== UBQ2 – Bi-ubiquitin___(1 of 1) K12158 - ubiquitin-like protein Nedd8 (NEDD8) in Chlamydomonas reinhardtii ==

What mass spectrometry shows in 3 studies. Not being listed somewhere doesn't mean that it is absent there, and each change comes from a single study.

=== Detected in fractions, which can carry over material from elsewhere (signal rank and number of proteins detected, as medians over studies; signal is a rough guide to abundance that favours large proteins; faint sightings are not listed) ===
• cilia; rank 67 of 940 (1 study)
• flagella, membrane and matrix; rank 150 of 560 (1 study)

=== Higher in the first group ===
• Chlamydomonas reinhardtii cells grown photoautotrophically in TP medium (strains CC-124, CC-125 and CC-4375 IFT46::YFP); high light for 24 h vs normal light: 1.5× (n=12)